Bos taurus OSBPL2 – Oxysterol-binding protein

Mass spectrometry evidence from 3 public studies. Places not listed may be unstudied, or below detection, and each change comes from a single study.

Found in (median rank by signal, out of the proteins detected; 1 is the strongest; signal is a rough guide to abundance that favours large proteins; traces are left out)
- submandibular gland — rank 750 of 3100 (1 study)
- anterior pituitary — rank 2200 of 3800 (1 study)
- kidney — rank 3200 of 5200 (1 study)